Title: Bacteroides thetaiotaomicron BT_1642 AAA-ATPase_like domain-containing protein [Q8A783]

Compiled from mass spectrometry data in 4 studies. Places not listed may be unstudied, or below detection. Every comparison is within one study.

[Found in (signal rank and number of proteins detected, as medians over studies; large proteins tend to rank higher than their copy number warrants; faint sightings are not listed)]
- cultured cells — no. 820 of 1900 (4 studies, 430 to 1100)
- cultured cells (Bacteroides thetaiotaomicron with Agathobacter rectalis) — no. 930 of 2000 (1 study)

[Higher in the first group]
- Bacteroides thetaiotaomicron VPI-5482 cultures in minimal medium; egg-white protein vs glucose as sole carbon source: 2.8-fold (n=3)
- Bacteroides thetaiotaomicron VPI-5482 cultures in minimal medium; mucin vs glucose as sole carbon source: 3.1-fold (n=3)
- Bacteroides thetaiotaomicron VPI-5482 cultures in minimal medium; soy protein vs glucose as sole carbon source: 2.7-fold (n=3)